## Ciliated (FOXJ1-positive) versus secretory (FOXJ1-negative) epithelium of the human fallopian tube (1 to 249 of 1499)

FOXJ1 is the master transcription factor for motile cilia and marks the ciliated cells of the fallopian tube. PAX8-positive secretory cells, which lack FOXJ1, are the presumed cells of origin of high-grade serous carcinoma. The two cell populations were laser-microdissected from normal-appearing tube epithelium of women with precursor lesions and/or serous carcinoma.

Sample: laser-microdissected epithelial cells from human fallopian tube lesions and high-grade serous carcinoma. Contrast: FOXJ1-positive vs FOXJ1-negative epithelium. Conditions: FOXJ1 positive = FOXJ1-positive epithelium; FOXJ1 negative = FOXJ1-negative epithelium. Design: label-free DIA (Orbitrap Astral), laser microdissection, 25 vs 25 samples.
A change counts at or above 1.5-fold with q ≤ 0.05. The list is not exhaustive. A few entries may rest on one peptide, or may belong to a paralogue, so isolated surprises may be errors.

Of 7228 proteins tested, 839 were higher and 660 lower in “FOXJ1 positive” than in “FOXJ1 negative”.

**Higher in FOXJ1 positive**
RFX2 (DNA-binding protein RFX2): 6.9×, q=1e-20; RFX3 (Transcription factor RFX3): 5.3×, q=2e-30; TPPP3 (Tubulin polymerization-promoting protein family member 3): 5×, q=1e-12; SAMHD1 (Deoxynucleoside triphosphate triphosphohydrolase SAMHD1): 4.8×, q=8e-15; CIMAP1B (Ciliary microtubule associated protein 1B): 4.8×, q=9e-13; AK1 (Adenylate kinase isoenzyme 1): 4.6×, q=1e-09; LRRC46 (Leucine-rich repeat-containing protein 46): 4.6×, q=1e-12; CROCC2 (Ciliary rootlet coiled-coil protein 2): 4.3×, q=1e-09; TSGA10 (Testis-specific gene 10 protein): 4.2×, q=1e-07; CAPS (Calcyphosin): 4.2×, q=1e-12; ZMYND10 (Zinc finger MYND domain-containing protein 10): 4.1×, q=2e-10; CCDC78 (Coiled-coil domain-containing protein 78): 4.1×, q=2e-13; TMEM231 (Transmembrane protein 231): 4.1×, q=1e-15; MAP1A (Microtubule-associated protein 1A): 4.1×, q=6e-14; MLF1 (Myeloid leukemia factor 1): 4×, q=1e-07; ODAD4 (Outer dynein arm-docking complex subunit 4): 4×, q=1e-12; B9D2 (B9 domain-containing protein 2): 4×, q=1e-14; GAS2L2 (GAS2-like protein 2): 3.9×, q=3e-14; SPATA18 (Mitochondria-eating protein): 3.9×, q=3e-10; GSTA2 (Glutathione S-transferase A2): 3.9×, q=3e-07; CLXN (Calaxin): 3.8×, q=5e-12; CCDC187 (Coiled-coil domain-containing protein 187): 3.8×, q=5e-11.
IQCD (Dynein regulatory complex protein 10): 3.8×, q=6e-15; TPPP (Tubulin polymerization-promoting protein): 3.8×, q=2e-12; CWH43 (PGAP2-interacting protein): 3.7×, q=6e-12; B9D1 (B9 domain-containing protein 1): 3.7×, q=9e-15; CFAP57 (Cilia- and flagella-associated protein 57): 3.7×, q=3e-16; LRRC45 (Leucine-rich repeat-containing protein 45): 3.7×, q=1e-09; SPATA6L (Spermatogenesis associated 6-like protein): 3.6×, q=1e-08; SPATA6 (Spermatogenesis-associated protein 6): 3.6×, q=6e-11; MKS1 (Tectonic-like complex member MKS1): 3.6×, q=7e-16; CROCC (Rootletin): 3.6×, q=1e-11; ROPN1L (Ropporin-1-like protein): 3.6×, q=3e-11; DNAI2 (Dynein axonemal intermediate chain 2): 3.6×, q=3e-11; DYNLT4 (Dynein light chain Tctex-type 4): 3.6×, q=4e-09; TTC34 (Tetratricopeptide repeat protein 34): 3.6×, q=7e-11; WDR38 (WD repeat-containing protein 38): 3.6×, q=1e-09; ARHGAP18 (Rho GTPase-activating protein 18): 3.6×, q=8e-13; FSD1L (FSD1-like protein): 3.5×, q=3e-13; SLC27A2 (Long-chain fatty acid transport protein 2): 3.5×, q=1e-14; DNAJB13 (DnaJ homolog subfamily B member 13): 3.5×, q=7e-13; UBXN10 (UBX domain-containing protein 10): 3.5×, q=6e-16; CFAP300 (Cilia- and flagella-associated protein 300): 3.5×, q=2e-14; STK33 (Serine/threonine-protein kinase 33): 3.5×, q=2e-14.
DNAAF19 (Dynein axonemal assembly factor 19): 3.5×, q=6e-11; TNFAIP8L1 (Tumor necrosis factor alpha-induced protein 8-like protein 1): 3.5×, q=1e-12; CIBAR2 (CBY1-interacting BAR domain-containing protein 2): 3.5×, q=2e-13; WDR54 (WD repeat-containing protein 54): 3.5×, q=1e-14; DNAI1 (Dynein axonemal intermediate chain 1): 3.5×, q=9e-12; GK (Glycerol kinase): 3.5×, q=4e-15; DNAH5 (Dynein axonemal heavy chain 5): 3.4×, q=5e-12; CCDC170 (Coiled-coil domain-containing protein 170): 3.4×, q=4e-12; NME5 (Nucleoside diphosphate kinase homolog 5): 3.4×, q=3e-12; CFAP52 (Cilia- and flagella-associated protein 52): 3.4×, q=3e-15; TEKT2 (Tektin-2): 3.4×, q=2e-07; LRRC49 (Leucine-rich repeat-containing protein 49): 3.4×, q=7e-11; SRCIN1 (SRC kinase signaling inhibitor 1): 3.4×, q=1e-12; CFAP161 (Cilia- and flagella-associated protein 161): 3.3×, q=9e-12; MAPRE3 (Microtubule-associated protein RP/EB family member 3): 3.3×, q=3e-15; CFAP53 (Cilia- and flagella-associated protein 53): 3.3×, q=1e-11; EFHC1 (EF-hand domain-containing protein 1): 3.3×, q=3e-10; ADSS1 (Adenylosuccinate synthetase isozyme 1): 3.3×, q=8e-20; IFT27 (Intraflagellar transport protein 27 homolog): 3.3×, q=1e-14; DNAJA4 (DnaJ homolog subfamily A member 4): 3.2×, q=1e-12; ALDH3B1 (Aldehyde dehydrogenase family 3 member B1): 3.2×, q=8e-09; DNAAF2 (Protein kintoun): 3.2×, q=4e-14.
CCDC13 (Coiled-coil domain-containing protein 13): 3.2×, q=8e-09; NQO1 (NAD(P)H dehydrogenase [quinone] 1): 3.2×, q=1e-09; CCDC17 (Coiled-coil domain-containing protein 17): 3.2×, q=1e-11; DNALI1 (Axonemal dynein light intermediate polypeptide 1): 3.2×, q=4e-11; GCLM (Glutamate--cysteine ligase regulatory subunit): 3.2×, q=5e-16; CES1 (Liver carboxylesterase 1): 3.2×, q=5e-06; IFT20 (Intraflagellar transport protein 20 homolog): 3.2×, q=1e-10; RSPH4A (Radial spoke head protein 4 homolog A): 3.2×, q=7e-12; MDM1 (Nuclear protein MDM1): 3.1×, q=2e-10; CAPSL (Calcyphosin-like protein): 3.1×, q=2e-11; RSPH1 (Radial spoke head 1 homolog): 3.1×, q=3e-14; AK8 (Adenylate kinase 8): 3.1×, q=6e-09; DNAAF3 (Dynein axonemal assembly factor 3): 3.1×, q=5e-16; SPAG6 (Sperm-associated antigen 6): 3.1×, q=2e-05; SPA17 (Sperm surface protein Sp17): 3.1×, q=1e-13; MAP1B (Microtubule-associated protein 1B): 3.1×, q=9e-08; DNAI7 (Dynein axonemal intermediate chain 7): 3.1×, q=1e-09; ENKD1 (Enkurin domain-containing protein 1): 3.1×, q=3e-15; CFAP90 (Cilia- and flagella-associated protein 90): 3.1×, q=2e-07; CEP135 (Centrosomal protein of 135 kDa): 3.1×, q=6e-11; CFAP58 (Cilia- and flagella-associated protein 58): 3.1×, q=2e-08; IFT57 (Intraflagellar transport protein 57 homolog): 3×, q=4e-14.
SPAG1 (Sperm-associated antigen 1): 3×, q=1e-11; CBY1 (Protein chibby homolog 1): 3×, q=4e-08; IFT81 (Intraflagellar transport protein 81 homolog): 3×, q=7e-13; CDHR3 (Cadherin-related family member 3): 3×, q=4e-12; AK7 (Adenylate kinase 7): 3×, q=4e-13; RSPH9 (Radial spoke head protein 9 homolog): 3×, q=1e-09; DYNLRB2 (Dynein light chain roadblock-type 2): 3×, q=3e-09; TRAF3IP1 (TRAF3-interacting protein 1): 3×, q=1e-11; ODF2 (Outer dense fiber protein 2): 3×, q=6e-10; IFT88 (Intraflagellar transport protein 88 homolog): 3×, q=4e-14; PBLD (Phenazine biosynthesis-like domain-containing protein): 3×, q=2e-13; IFT172 (Intraflagellar transport protein 172 homolog): 3×, q=8e-14; SPACA9 (Sperm acrosome-associated protein 9): 3×, q=2e-05; HSPA4L (Heat shock 70 kDa protein 4L): 3×, q=2e-10; IFT25 (Intraflagellar transport protein 25 homolog): 3×, q=2e-15; RPS6KA5 (Ribosomal protein S6 kinase alpha-5): 3×, q=6e-17; KIF21A (Kinesin-like protein KIF21A): 3×, q=3e-11; DNAL1 (Dynein axonemal light chain 1): 3×, q=3e-11; CCDC40 (Coiled-coil domain-containing protein 40): 3×, q=2e-11; RABL2A/RABL2B (Rab-like protein 2A): 3×, q=6e-11; GALM (Galactose mutarotase): 2.9×, q=1e-11; DTHD1 (Death domain-containing protein 1): 2.9×, q=4e-12.
PPOX (Protoporphyrinogen oxidase): 2.9×, q=1e-15; NME7 (Nucleoside diphosphate kinase homolog 7): 2.9×, q=4e-14; CETN2 (Centrin-2): 2.9×, q=2e-12; ANKRD65 (Ankyrin repeat domain-containing protein 65): 2.9×, q=3e-11; ACYP1 (Acylphosphatase-1): 2.9×, q=3e-17; DAW1 (Dynein assembly factor with WD repeat domains 1): 2.9×, q=6e-08; IFT140 (Intraflagellar transport protein 140 homolog): 2.9×, q=3e-15; GOLM1 (Golgi membrane protein 1): 2.9×, q=1e-11; NPHP4 (Nephrocystin-4): 2.9×, q=3e-11; NME9 (Thioredoxin domain-containing protein 6): 2.9×, q=9e-12; ANKRD45 (Ankyrin repeat domain-containing protein 45): 2.9×, q=2e-11; KCNAB2 (Voltage-gated potassium channel subunit beta-2): 2.9×, q=6e-09; IFT52 (Intraflagellar transport protein 52 homolog): 2.9×, q=3e-12; CCDC39 (Coiled-coil domain-containing protein 39): 2.9×, q=3e-12; ATP2B3 (Plasma membrane calcium-transporting ATPase 3): 2.8×, q=0.002.

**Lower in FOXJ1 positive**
CORO1A (Coronin-1A): 5×, q=6e-15; GIMAP4 (GTPase IMAP family member 4): 4.9×, q=4e-13; ALOX5AP (Arachidonate 5-lipoxygenase-activating protein): 4×, q=1e-11; PTGS1 (Prostaglandin G/H synthase 1): 4×, q=4e-12; H1-5 (Histone H1.5): 3.9×, q=2e-09; ASS1 (Argininosuccinate synthase): 3.8×, q=1e-13; PTPRC (Receptor-type tyrosine-protein phosphatase C): 3.8×, q=2e-11; KRT7 (Keratin, type II cytoskeletal 7): 3.6×, q=3e-06; DAPL1 (Death-associated protein-like 1): 3.5×, q=0.0003.
PAX8 (Paired box protein Pax-8): 3.5×, q=4e-10; FSCN1 (Fascin): 3.5×, q=5e-10; RSAD2 (S-adenosylmethionine-dependent nucleotide dehydratase RSAD2): 3.3×, q=1e-05; ZYX (Zyxin): 3.1×, q=7e-14; CHDH (Choline dehydrogenase, mitochondrial): 3.1×, q=1e-07; FGF2 (Fibroblast growth factor 2): 3.1×, q=2e-08; COL18A1 (Collagen alpha-1(XVIII) chain): 3.1×, q=1e-09; S100A4 (Protein S100-A4): 3×, q=1e-09; H1-2 (Histone H1.2): 3×, q=3e-10.
ALDH6A1 (Methylmalonate-semialdehyde/malonate-semialdehyde dehydrogenase [acylating], mitochondrial): 3×, q=6e-12; AATF (Protein AATF): 2.9×, q=2e-09; CAPG (Macrophage-capping protein): 2.9×, q=2e-10; L3MBTL3 (Lethal(3)malignant brain tumor-like protein 3): 2.9×, q=7e-06; PSAT1 (Phosphoserine aminotransferase): 2.9×, q=3e-06; CAV1 (Caveolin-1): 2.9×, q=0.005; CDH6 (Cadherin-6): 2.8×, q=5e-07; CRABP2 (Cellular retinoic acid-binding protein 2): 2.7×, q=8e-07; HMGA1 (High mobility group protein HMG-I/HMG-Y): 2.7×, q=2e-12.
TRIP10 (Cdc42-interacting protein 4): 2.7×, q=3e-10; LDHA (L-lactate dehydrogenase A chain): 2.7×, q=3e-09; COL1A2 (Collagen alpha-2(I) chain): 2.7×, q=9e-05; RPP25 (Ribonuclease P protein subunit p25): 2.7×, q=0.0007; LAMB2 (Laminin subunit beta-2): 2.7×, q=9e-08; TCEA3 (Transcription elongation factor A protein 3): 2.7×, q=7e-12; FERMT3 (Fermitin family homolog 3): 2.7×, q=2e-07; TPD52 (Tumor protein D52): 2.6×, q=3e-09; LAMC1 (Laminin subunit gamma-1): 2.6×, q=2e-08.
COL4A2 (Collagen alpha-2(IV) chain): 2.6×, q=2e-05; ZFP92 (Zinc finger protein 92 homolog): 2.6×, q=0.0006; PHYHD1 (Phytanoyl-CoA dioxygenase domain-containing protein 1): 2.6×, q=5e-07; DOK7 (Protein Dok-7): 2.6×, q=2e-07; MARCKSL1 (MARCKS-related protein): 2.6×, q=2e-06; LAMA5 (Laminin subunit alpha-5): 2.6×, q=2e-08; CLDN1 (Claudin-1): 2.6×, q=7e-05; FMNL1 (Formin-like protein 1): 2.6×, q=9e-08; LTC4S (Leukotriene C4 synthase): 2.6×, q=1e-05.
TNS2 (Tensin-2): 2.5×, q=5e-07; SUN2 (SUN domain-containing protein 2): 2.5×, q=3e-12; ITGB2 (Integrin beta-2): 2.5×, q=8e-08; ACSM3 (Acyl-coenzyme A synthetase ACSM3, mitochondrial): 2.5×, q=2e-07; MYO1C (Unconventional myosin-Ic): 2.5×, q=1e-11; FCGR3A (Low affinity immunoglobulin gamma Fc region receptor III-A): 2.5×, q=4e-06; IFI16 (Gamma-interferon-inducible protein 16): 2.5×, q=5e-11; NID1 (Nidogen-1): 2.5×, q=2e-07; TPD52L1 (Tumor protein D53): 2.5×, q=4e-09.
FHL2 (Four and a half LIM domains protein 2): 2.4×, q=3e-06; HCLS1 (Hematopoietic lineage cell-specific protein): 2.4×, q=1e-06; NOL10 (Nucleolar protein 10): 2.4×, q=3e-08; MSLN (Mesothelin): 2.4×, q=0.0001; MCM7 (DNA replication licensing factor MCM7): 2.4×, q=7e-07; IL16 (Pro-interleukin-16): 2.4×, q=8e-06; ACY1 (Aminoacylase-1): 2.4×, q=5e-09; TRIP6 (Thyroid receptor-interacting protein 6): 2.4×, q=1e-10; FLNA (Filamin-A): 2.4×, q=1e-08.
EMILIN1 (EMILIN-1): 2.4×, q=3e-05; FCER1G (High affinity immunoglobulin epsilon receptor subunit gamma): 2.3×, q=3e-05; SHMT1 (Serine hydroxymethyltransferase, cytosolic): 2.3×, q=8e-05; ALDH1B1 (Aldehyde dehydrogenase X, mitochondrial): 2.3×, q=3e-08; LPCAT2 (Lysophosphatidylcholine acyltransferase 2): 2.3×, q=3e-09; ANXA3 (Annexin A3): 2.3×, q=4e-09; PDIA5 (Protein disulfide-isomerase A5): 2.3×, q=8e-10; MCM6 (DNA replication licensing factor MCM6): 2.3×, q=6e-08; LGALS9 (Galectin-9): 2.3×, q=6e-09.
LDHAL6B (L-lactate dehydrogenase A-like 6B): 2.3×, q=5e-08; HLA-DRA (HLA class II histocompatibility antigen, DR alpha chain): 2.3×, q=0.0002; BICD1 (Protein bicaudal D homolog 1): 2.3×, q=1e-05; CD74 (HLA class II histocompatibility antigen gamma chain): 2.3×, q=8e-06; LMCD1 (LIM and cysteine-rich domains protein 1): 2.3×, q=4e-11; MNDA (Myeloid cell nuclear differentiation antigen): 2.3×, q=0.0004; ARHGEF2 (Rho guanine nucleotide exchange factor 2): 2.3×, q=1e-11; CYRIB (CYFIP-related Rac1 interactor B): 2.3×, q=2e-18; RPF2 (Ribosome production factor 2 homolog): 2.3×, q=3e-09.
SRM (Spermidine synthase): 2.3×, q=2e-07; TWF2 (Twinfilin-2): 2.3×, q=2e-11; RSL1D1 (Ribosomal L1 domain-containing protein 1): 2.3×, q=2e-13; MSN (Moesin): 2.2×, q=3e-09; FKBP11 (Peptidyl-prolyl cis-trans isomerase FKBP11): 2.2×, q=8e-06; FAH (Fumarylacetoacetase): 2.2×, q=2e-06; COL1A1 (Collagen alpha-1(I) chain): 2.2×, q=0.0002; SLC1A5 (Neutral amino acid transporter B(0)): 2.2×, q=0.0009; SPON1 (Spondin-1): 2.2×, q=9e-07.
ERGIC1 (Endoplasmic reticulum-Golgi intermediate compartment protein 1): 2.2×, q=5e-11; COL6A3 (Collagen alpha-3(VI) chain): 2.2×, q=0.0008; MCM3 (DNA replication licensing factor MCM3): 2.2×, q=1e-08; C8orf82 (UPF0598 protein C8orf82): 2.2×, q=6e-09; RAB3D (Ras-related protein Rab-3D): 2.2×, q=1e-05; AMPD2 (AMP deaminase 2): 2.2×, q=8e-08; FBL (rRNA 2'-O-methyltransferase fibrillarin): 2.2×, q=3e-10; GSN (Gelsolin): 2.2×, q=4e-12; SNCG (Gamma-synuclein): 2.2×, q=0.003.
NOP10 (H/ACA ribonucleoprotein complex subunit 3): 2.2×, q=6e-10; DCN (Decorin): 2.2×, q=0.005; CAD (Multifunctional protein CAD): 2.2×, q=4e-09; NOP56 (Nucleolar protein 56): 2.2×, q=2e-11; PREX1 (Phosphatidylinositol 3,4,5-trisphosphate-dependent Rac exchanger 1 protein): 2.2×, q=2e-05; PTPRE (Receptor-type tyrosine-protein phosphatase epsilon): 2.2×, q=1e-07; FBLL1 (RNA 2'-O-methyltransferase FBLL1): 2.2×, q=0.004; NOP58 (Nucleolar protein 58): 2.1×, q=6e-11; RRS1 (Ribosome biogenesis regulatory protein homolog): 2.1×, q=2e-14.
LYPLA2 (Acyl-protein thioesterase 2): 2.1×, q=4e-09; FECH (Ferrochelatase, mitochondrial): 2.1×, q=3e-06; SERPINH1 (Serpin H1): 2.1×, q=3e-13; LGALS9B/LGALS9C (Galectin-9B): 2.1×, q=3e-08; DPYSL3 (Dihydropyrimidinase-related protein 3): 2.1×, q=2e-05; MAP2K5 (Dual specificity mitogen-activated protein kinase kinase 5): 2.1×, q=0.04; COL21A1 (Collagen alpha-1(XXI) chain): 2.1×, q=0.005; DKC1 (H/ACA ribonucleoprotein complex subunit DKC1): 2.1×, q=9e-13; PALM3 (Paralemmin-3): 2.1×, q=9e-06.
VASN (Vasorin): 2.1×, q=0.0007; NOP2 (28S rRNA (cytosine(4447)-C(5))-methyltransferase): 2.1×, q=1e-13; COTL1 (Coactosin-like protein): 2.1×, q=6e-08; LCP1 (Plastin-2): 2.1×, q=3e-09; DPP4 (Dipeptidyl peptidase 4): 2.1×, q=0.002; FBN1 (Fibrillin-1): 2.1×, q=0.0006; MYBBP1A (Myb-binding protein 1A): 2.1×, q=4e-14.

Proteins higher in ciliated regions include the ciliogenic transcription factors RFX2 and RFX3 and many axonemal and basal-body components. The secretory-cell markers PAX8 and KRT7 are lower in ciliated regions. The leukocyte proteins PTPRC, CORO1A and GIMAP4 are also lower, which suggests intraepithelial immune cells were collected with the secretory regions.